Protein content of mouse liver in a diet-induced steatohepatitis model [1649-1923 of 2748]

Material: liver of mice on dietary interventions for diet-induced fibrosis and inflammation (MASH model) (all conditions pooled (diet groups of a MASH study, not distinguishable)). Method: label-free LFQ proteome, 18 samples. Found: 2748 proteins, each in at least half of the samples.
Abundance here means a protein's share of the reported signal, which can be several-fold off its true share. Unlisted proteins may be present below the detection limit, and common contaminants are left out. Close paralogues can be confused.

rank	gene	protein	share (ppm)	detected_in
1649	Sec24c	SEC24 homolog C, COPII coat complex component	64	18/18
1650	Gmfb	Glia maturation factor beta	64	18/18
1651	Ero1a	ERO1-like protein alpha	64	18/18
1652	Prpf8	Pre-mRNA-processing-splicing factor 8	64	18/18
1653	Atp1b3	Sodium/potassium-transporting ATPase subunit beta-3	64	18/18
1654	Slc10a1	Hepatic sodium/bile acid cotransporter	64	18/18
1655	QNG1	Queuosine 5'-phosphate N-glycosylase/hydrolase	64	18/18
1656	Dag1	Dystroglycan 1	64	18/18
1657	Nif3l1	NIF3-like protein 1	64	18/18
1658	Pfkfb1	6-phosphofructo-2-kinase/fructose-2,6-bisphosphatase 1	64	18/18
1659	Ptpn6	Tyrosine-protein phosphatase non-receptor type 6	64	18/18
1660	Dhrs3	Short-chain dehydrogenase/reductase 3	64	18/18
1661	Ctss	Cathepsin S	63	13/18
1662	Rbm8a	RNA-binding protein 8A	63	18/18
1663	Atp6v1h	V-type proton ATPase subunit H	63	18/18
1664	Dhcr7	7-dehydrocholesterol reductase	63	18/18
1665	Ifi35	Interferon-induced 35 kDa protein homolog	63	18/18
1666	Chil3	Chitinase-like protein 3	63	17/18
1667	Ifit1	Antiviral innate immune response effector IFIT1	63	17/18
1668	Ptges2	Prostaglandin E synthase 2	63	18/18
1669	Dcaf11	DDB1- and CUL4-associated factor 11	63	14/18
1670	Akr1c20	Akr1c20 protein	63	18/18
1671	Nfs1	Cysteine desulfurase	63	18/18
1672	Nudc	Nuclear migration protein nudC	63	18/18
1673	Scarb1	Scavenger receptor class B member 1	63	17/18
1674	Surf4	Surfeit locus protein 4	62	11/18
1675	Clint1	Clathrin interactor 1	62	18/18
1676	Cops6	COP9 signalosome complex subunit 6	62	18/18
1677	Stbd1	Starch-binding domain-containing protein 1	62	18/18
1678	Dync1li1	Cytoplasmic dynein 1 light intermediate chain 1	62	18/18
1679	Scpep1	Retinoid-inducible serine carboxypeptidase	62	18/18
1680	Lrpap1	Alpha-2-macroglobulin receptor-associated protein	62	18/18
1681	Fads1	Acyl-CoA (8-3)-desaturase	62	17/18
1682	Gorasp2	Golgi reassembly-stacking protein 2	62	18/18
1683	Pex5	Peroxisomal targeting signal 1 receptor	62	18/18
1684	Ugt1a9	UDP-glucuronosyltransferase 1A9	61	12/18
1685	Dhx15	ATP-dependent RNA helicase DHX15	61	18/18
1686	Ighg1	Ig gamma-1 chain C region, membrane-bound form	61	18/18
1687	Srp19	Signal recognition particle 19 kDa protein	61	18/18
1688	Hmgn5	High mobility group nucleosome-binding domain-containing protein 5	61	18/18
1689	Bzw1	eIF5-mimic protein 2	61	18/18
1690	Myo6	Unconventional myosin-VI	61	18/18
1691	Bola2	BolA-like protein 2	61	18/18
1692	Cul4a	Cullin-4A	61	18/18
1693	Sf3b2	Splicing factor 3B subunit 2	61	18/18
1694	Map2k2	Dual specificity mitogen-activated protein kinase kinase 2	61	11/18
1695	Mlxip	MLX-interacting protein	61	15/18
1696	Xpo1	Exportin-1	61	18/18
1697	Nagk	N-acetyl-D-glucosamine kinase	61	16/18
1698	Micos13	MICOS complex subunit MIC13	61	15/18
1699	Slc4a1	Band 3 anion transport protein	61	18/18
1700	Aimp2	Aminoacyl tRNA synthase complex-interacting multifunctional protein 2	61	18/18
1701	Nmi	N-myc-interactor	61	18/18
1702	Vnn1	Pantetheinase	60	14/18
1703	Hdac1	Histone deacetylase 1	60	16/18
1704	Gng12	Guanine nucleotide-binding protein G(I)/G(S)/G(O) subunit gamma-12	60	18/18
1705	Lin7c	Protein lin-7 homolog C	60	16/18
1706	Nat2	Arylamine N-acetyltransferase 2	60	18/18
1707	Ppp6c	Serine/threonine-protein phosphatase 6 catalytic subunit	60	12/18
1708	Mesd	LRP chaperone MESD	60	18/18
1709	Cyp2c68	Cytochrome P450, family 2, subfamily c, polypeptide 68	60	18/18
1710	Mocs1	Molybdenum cofactor biosynthesis protein 1	60	18/18
1711	Abcf1	ATP-binding cassette sub-family F member 1	60	18/18
1712	Asrgl1	Isoaspartyl peptidase/L-asparaginase	60	18/18
1713	Phyhd1	Phytanoyl-CoA dioxygenase domain-containing protein 1	60	18/18
1714	Aacs	Acetoacetyl-CoA synthetase	60	18/18
1715	Chp1	Calcineurin B homologous protein 1	60	18/18
1716	Tbcb	Tubulin-folding cofactor B	59	18/18
1717	Phpt1	14 kDa phosphohistidine phosphatase	59	18/18
1718	Prcp	Lysosomal Pro-X carboxypeptidase	59	15/18
1719	S100a9	Protein S100-A9	59	14/18
1720	Abcb4	Phosphatidylcholine translocator ABCB4	59	18/18
1721	Pex14	Peroxisomal membrane protein PEX14	59	18/18
1722	Msr1	Macrophage scavenger receptor types I and II	59	16/18
1723	Sirt5	NAD-dependent protein deacylase sirtuin-5, mitochondrial	59	18/18
1724	Impdh2	Inosine-5'-monophosphate dehydrogenase 2	59	18/18
1725	Gnai3	Guanine nucleotide-binding protein G(i) subunit alpha-3	59	18/18
1726	Atg3	Ubiquitin-like-conjugating enzyme ATG3	59	18/18
1727	Edf1	Endothelial differentiation-related factor 1	59	17/18
1728	Sarnp	SAP domain-containing ribonucleoprotein	59	16/18
1729	Sgpl1	Sphingosine-1-phosphate lyase 1	59	18/18
1730	Rdh11	Retinol dehydrogenase 11	59	16/18
1731	Nedd4	E3 ubiquitin-protein ligase NEDD4	59	18/18
1732	Uchl5	Ubiquitin carboxyl-terminal hydrolase isozyme L5	59	18/18
1733	Coq7	NADPH-dependent 3-demethoxyubiquinone 3-hydroxylase, mitochondrial	59	18/18
1734	Nt5c3a	Cytosolic 5'-nucleotidase 3A	59	18/18
1735	Atp6v1g1	V-type proton ATPase subunit G 1	58	18/18
1736	Fkbp8	Peptidyl-prolyl cis-trans isomerase FKBP8	58	18/18
1737	Abhd11	sn-1-specific diacylglycerol lipase ABHD11	58	18/18
1738	Mbl2	Mannose-binding protein C	58	16/18
1739	Emc7	Endoplasmic reticulum membrane protein complex subunit 7	58	18/18
1740	Top1	DNA topoisomerase 1	58	16/18
1741	Mcts1/Mcts2	Malignant T-cell-amplified sequence 1	58	17/18
1742	Prpf6	Pre-mRNA-processing factor 6	58	15/18
1743	Trim25	E3 ubiquitin/ISG15 ligase TRIM25	58	18/18
1744	Hexa	Beta-hexosaminidase subunit alpha	58	18/18
1745	Timm10	Mitochondrial import inner membrane translocase subunit Tim10	58	14/18
1746	Clpx	ATP-dependent clpX-like chaperone, mitochondrial	57	18/18
1747	Stat3	Signal transducer and activator of transcription 3	57	18/18
1748	Tra2b	Transformer-2 protein homolog beta	57	18/18
1749	Serpinb9	Leukocyte elastase inhibitor	57	18/18
1750	Ugt2b35	UDP-glucuronosyltransferase	57	16/18
1751	Tpk1	Thiamine pyrophosphokinase 1	57	18/18
1752	Ehd4	EH domain-containing protein 4	57	18/18
1753	Chordc1	Cysteine and histidine-rich domain-containing protein 1	57	18/18
1754	Ugt3a1	UDP-glucuronosyltransferase 3A1	57	17/18
1755	Fn3krp	Ketosamine-3-kinase	57	18/18
1756	Sec23b	Protein transport protein Sec23B	57	18/18
1757	Parp1	Poly [ADP-ribose] polymerase 1	57	18/18
1758	Rangap1	Ran GTPase-activating protein 1	57	17/18
1759	Dhcr24	Delta(24)-sterol reductase	57	18/18
1760	Rad23a	UV excision repair protein RAD23 homolog A	56	18/18
1761	Pals2	Protein PALS2	56	18/18
1762	Hm13	Signal peptide peptidase	56	18/18
1763	Rap1a	Ras-related protein Rap-1A	56	11/18
1764	Slc25a23	Mitochondrial adenyl nucleotide antiporter SLC25A23	56	15/18
1765	Poldip2	Polymerase delta-interacting protein 2	56	18/18
1766	Clec4f	C-type lectin domain family 4 member F	56	17/18
1767	Dkc1	H/ACA ribonucleoprotein complex subunit DKC1	56	18/18
1768	Pym1	Partner of Y14 and mago	56	17/18
1769	Mat2b	Methionine adenosyltransferase 2 subunit beta	56	18/18
1770	Bzw2	eIF5-mimic protein 1	56	14/18
1771	Bche	Cholinesterase	56	18/18
1772	Magoh/Magohb	Protein mago nashi homolog	56	18/18
1773	Pafah1b2	Platelet-activating factor acetylhydrolase IB subunit alpha2	56	18/18
1774	Uap1l1	UDP-N-acetylhexosamine pyrophosphorylase-like protein 1	56	18/18
1775	Tjp2	Tight junction protein 2	55	18/18
1776	Casp8	Caspase-8	55	18/18
1777	Hectd4	HECT domain E3 ubiquitin protein ligase 4	55	18/18
1778	Ttn	Titin	55	13/18
1779	Rab5a	Ras-related protein Rab-5A	55	17/18
1780	gag-pro-pol	Gag-Pol polyprotein	55	17/18
1781	Cdk5rap3	CDK5 regulatory subunit-associated protein 3	55	18/18
1782	Abhd3	Phospholipase ABHD3	55	15/18
1783	Mpi	Mannose-6-phosphate isomerase	55	18/18
1784	Upb1	Beta-ureidopropionase	55	18/18
1785	Pfas	Phosphoribosylformylglycinamidine synthase	55	17/18
1786	Fdxr	NADPH:adrenodoxin oxidoreductase, mitochondrial	54	18/18
1787	Tmem19	Transmembrane protein 19	54	18/18
1788	Ermp1	Endoplasmic reticulum metallopeptidase 1	54	16/18
1789	Col18a1	Collagen alpha-1(XVIII) chain	54	16/18
1790	Api5	Apoptosis inhibitor 5	54	18/18
1791	Ldah	Lipid droplet-associated hydrolase	54	16/18
1792	Cd82	CD82 antigen	54	16/18
1793	Tpd52	Tumor protein D52	54	16/18
1794	Ndufb9	NADH dehydrogenase [ubiquinone] 1 beta subcomplex subunit 9	54	18/18
1795	Adss1	Adenylosuccinate synthetase isozyme 1	54	18/18
1796	Clpb	Mitochondrial disaggregase	54	15/18
1797	Trim28	Transcription intermediary factor 1-beta	54	18/18
1798	Erlin2	Erlin-2	54	18/18
1799	Emc1	ER membrane protein complex subunit 1	53	18/18
1800	Pef1	Peflin	53	18/18
1801	Ctsc	Dipeptidyl peptidase 1	53	18/18
1802	Acot1	Acyl-coenzyme A thioesterase 1	53	16/18
1803	Nans	N-acetylneuraminate-9-phosphate synthase	53	18/18
1804	Mapk14	Mitogen-activated protein kinase 14	53	18/18
1805	Aif1	Allograft inflammatory factor 1	53	17/18
1806	Dcps	m7GpppX diphosphatase	53	18/18
1807	Eif2a	Eukaryotic translation initiation factor 2A	53	18/18
1808	Man2b1	Lysosomal alpha-mannosidase	53	18/18
1809	Atp13a1	Endoplasmic reticulum transmembrane helix translocase	53	17/18
1810	Sephs1	Selenide, water dikinase 1	53	18/18
1811	Ncln	BOS complex subunit NCLN	53	18/18
1812	Coq3	Ubiquinone biosynthesis O-methyltransferase, mitochondrial	53	18/18
1813	Ap3m1	AP-3 complex subunit mu-1	53	17/18
1814	Kif5b	Kinesin-1 heavy chain	53	18/18
1815	Sugt1	Protein SGT1 homolog	53	15/18
1816	Pcmt1	Protein-L-isoaspartate(D-aspartate) O-methyltransferase	53	18/18
1817	Skic8	Superkiller complex protein 8	53	18/18
1818	Fcgrt	IgG receptor FcRn large subunit p51	52	16/18
1819	Taco1	Translational activator of cytochrome c oxidase 1	52	18/18
1820	Ilvbl	2-hydroxyacyl-CoA lyase 2	52	18/18
1821	Cyp4f13	Cytochrome P450 CYP4F13	52	18/18
1822	Dbnl	Drebrin-like protein	52	18/18
1823	Fubp1	Far upstream element-binding protein 1	52	18/18
1824	Snrpc	U1 small nuclear ribonucleoprotein C	52	14/18
1825	Tmod3	Tropomodulin-3	52	18/18
1826	Lpcat3	Lysophospholipid acyltransferase 5	52	14/18
1827	Sepsecs	O-phosphoseryl-tRNA(Sec) selenium transferase	52	18/18
1828	Puf60	Poly(U)-binding-splicing factor PUF60	52	18/18
1829	Cmpk2	UMP-CMP kinase 2, mitochondrial	52	18/18
1830	Sec24b	SEC24 homolog B, COPII coat complex component	52	12/18
1831	Acp5	Tartrate-resistant acid phosphatase type 5	52	17/18
1832	Casp3	Caspase-3	52	18/18
1833	Tiprl	TIP41-like protein	51	18/18
1834	Ewsr1	RNA-binding protein EWS	51	17/18
1835	Lpgat1	Acyl-CoA:lysophosphatidylglycerol acyltransferase 1	51	18/18
1836	Gimap4	GTPase IMAP family member 4	51	18/18
1837	Sf3b3	Splicing factor 3B subunit 3	51	18/18
1838	Slc25a12	Electrogenic aspartate/glutamate antiporter SLC25A12, mitochondrial	51	18/18
1839	Tnxb	Tenascin X	51	17/18
1840	Timm8b	Mitochondrial import inner membrane translocase subunit Tim8 B	51	15/18
1841	Prkcd	Protein kinase C delta type	51	9/18
1842	Eif3g	Eukaryotic translation initiation factor 3 subunit G	51	17/18
1843	Cisd2	CDGSH iron-sulfur domain-containing protein 2	51	18/18
1844	Wdfy1	WD repeat and FYVE domain-containing protein 1	51	16/18
1845	Epb41	Protein 4.1	51	18/18
1846	Nid2	Nidogen-2	51	18/18
1847	Agpat3	1-acyl-sn-glycerol-3-phosphate acyltransferase gamma	51	18/18
1848	Dhrs11	Dehydrogenase/reductase SDR family member 11	51	16/18
1849	Gaa	Lysosomal alpha-glucosidase	50	18/18
1850	Serpina3m	Serine protease inhibitor A3M	50	17/18
1851	Naga	Alpha-N-acetylgalactosaminidase	50	18/18
1852	Gnpda1	Glucosamine-6-phosphate deaminase 1	50	18/18
1853	Cnpy3	Protein canopy homolog 3	50	18/18
1854	Pnpt1	Polyribonucleotide nucleotidyltransferase 1, mitochondrial	50	18/18
1855	Xpnpep1	Xaa-Pro aminopeptidase 1	50	18/18
1856	Odr4	Protein odr-4 homolog	50	18/18
1857	Sugct	Succinyl-CoA:glutarate CoA-transferase	50	18/18
1858	Gna11	Guanine nucleotide-binding protein subunit alpha-11	50	18/18
1859	Eefsec	Selenocysteine-specific elongation factor	50	18/18
1860	Gpam	Glycerol-3-phosphate acyltransferase 1, mitochondrial	50	18/18
1861	Mindy1	Ubiquitin carboxyl-terminal hydrolase MINDY-1	50	18/18
1862	Oxsr1	Serine/threonine-protein kinase OSR1	50	18/18
1863	Arfgap2	ADP-ribosylation factor GTPase-activating protein 2	50	18/18
1864	Dcakd	Dephospho-CoA kinase domain-containing protein	50	18/18
1865	Mbnl1	Muscleblind-like protein 1	50	13/18
1866	Rcc1	Regulator of chromosome condensation	50	18/18
1867	Ipo7	Importin-7	50	18/18
1868	Hypk	Huntingtin-interacting protein K	49	14/18
1869	Sri	Sorcin	49	18/18
1870	Tmem214	Transmembrane protein 214	49	18/18
1871	Rnase4	Ribonuclease 4	49	14/18
1872	Stom	Stomatin	49	14/18
1873	Rhot2	Mitochondrial Rho GTPase 2	49	18/18
1874	Cyp4a10	Cytochrome P450 4A10	49	15/18
1875	Cobll1	Cordon-bleu protein-like 1	49	18/18
1876	Dsp	Desmoplakin	49	18/18
1877	Tnpo1	Transportin-1	49	18/18
1878	Luc7l2	Putative RNA-binding protein Luc7-like 2	49	18/18
1879	Lin7a	Protein lin-7 homolog A	49	15/18
1880	Sec62	Translocation protein SEC62	49	18/18
1881	Rigi	Antiviral innate immune response receptor RIG-I	49	18/18
1882	Tor1aip2	Torsin-1A-interacting protein 2	49	18/18
1883	Sec23ip	SEC23-interacting protein	49	17/18
1884	Cab39	Calcium-binding protein 39	49	18/18
1885	Ddrgk1	DDRGK domain-containing protein 1	49	18/18
1886	Cops5	COP9 signalosome complex subunit 5	49	18/18
1887	Serping1	Plasma protease C1 inhibitor	49	18/18
1888	Iigp1c	Interferon inducible GTPase 1C	48	18/18
1889	Naa15	N-alpha-acetyltransferase 15, NatA auxiliary subunit	48	18/18
1890	Snap23	Synaptosomal-associated protein 23	48	18/18
1891	Mapre1	Microtubule-associated protein RP/EB family member 1	48	16/18
1892	Nop58	Nucleolar protein 58	48	18/18
1893	Pex16	Peroxisomal membrane protein PEX16	48	18/18
1894	Pdcd4	Programmed cell death protein 4	48	18/18
1895	Mrpl24	Large ribosomal subunit protein uL24m	48	18/18
1896	Cul1	Cullin-1	48	18/18
1897	Nsf	Vesicle-fusing ATPase	48	18/18
1898	Diaph1	Protein diaphanous homolog 1	48	18/18
1899	Ddx19a	ATP-dependent RNA helicase DDX19A	48	18/18
1900	Abcg2	Broad substrate specificity ATP-binding cassette transporter ABCG2	48	18/18
1901	Selenoo	Protein adenylyltransferase SelO, mitochondrial	48	18/18
1902	Acss3	Acyl-CoA synthetase short-chain family member 3, mitochondrial	48	16/18
1903	Eftud2	116 kDa U5 small nuclear ribonucleoprotein component	48	18/18
1904	Kpna4	Importin subunit alpha-3	48	15/18
1905	Cast	Calpastatin	48	18/18
1906	Abcb7	Iron-sulfur clusters transporter ABCB7, mitochondrial	48	18/18
1907	Ufsp2	Ufm1-specific protease 2	48	18/18
1908	Ca5a	Carbonic anhydrase 5A, mitochondrial	48	18/18
1909	Col1a1	Collagen alpha-1(I) chain	48	12/18
1910	Fetub	Fetuin-B	48	18/18
1911	Orm1	Alpha-1-acid glycoprotein 1	47	16/18
1912	Reep5	Receptor expression-enhancing protein 5	47	16/18
1913	Ciapin1	Anamorsin	47	18/18
1914	Slc38a3	Sodium-coupled neutral amino acid transporter 3	47	15/18
1915	Sec16a	Protein transport protein Sec16A	47	18/18
1916	Map4	Microtubule-associated protein 4	47	18/18
1917	Anp32e	Acidic leucine-rich nuclear phosphoprotein 32 family member E	47	18/18
1918	Htra2	Serine protease HTRA2, mitochondrial	47	18/18
1919	Drg1	Developmentally-regulated GTP-binding protein 1	47	18/18
1920	Cstf2	Cleavage stimulation factor subunit 2	47	11/18
1921	Rab21	Ras-related protein Rab-21	47	18/18
1922	Pex11g	Peroxisomal membrane protein 11C	47	18/18
1923	Surf1	Surfeit locus protein 1	47	18/18